== Npc2a – NPC intracellular cholesterol transporter 2 homolog a, Drosophila melanogaster ==

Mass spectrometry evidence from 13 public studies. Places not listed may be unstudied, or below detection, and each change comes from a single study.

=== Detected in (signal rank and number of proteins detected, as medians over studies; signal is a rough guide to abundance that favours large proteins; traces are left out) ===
  prepupa — rank 850 of 6900 (1 study)
  midgut — rank 530 of 1900 (2 studies, 420 to 650)
  head — rank 890 of 4600 (4 studies, 400 to 1300)
  larva — rank 1100 of 5100 (2 studies, 1000 to 1100)
  whole body — rank 1200 of 4900 (2 studies)
  testis — rank 1600 of 5700 (1 study)
  male accessory gland — rank 850 of 1600 (1 study)
  preblastoderm embryo extract — rank 1500 of 2500 (1 study)

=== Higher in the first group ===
  POLγ exonuclease-deficient mtDNA mutator vs tamas wild-type control [fat body of third instar Drosophila melanogaster larvae]: 2.3× (n=4)
  POLγ exonuclease-deficient mtDNA mutator vs tamas wild-type control [whole third instar Drosophila melanogaster larvae]: 1.6× (n=4)

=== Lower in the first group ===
  P. entomophila infection (6 h) vs uninfected [dissected guts of adult male Drosophila melanogaster]: 1.8× (n=5)
  P. entomophila infection (16 h) vs uninfected [dissected guts of adult male Drosophila melanogaster]: 2.1× (n=5)
  P. entomophila infection (16 h) vs uninfected [dissected guts of adult female Drosophila melanogaster]: 2.2× (n=5)
  heterozygous atg2 mutation vs mtDNA mutator alone [whole third instar Drosophila melanogaster larvae]: 1.5× (n=4)
  heterozygous dilp1 mutation vs mtDNA mutator alone [whole third instar Drosophila melanogaster larvae]: 1.9× (n=4)
  heterozygous tim14 mutation vs mtDNA mutator alone [whole third instar Drosophila melanogaster larvae]: 1.8× (n=4)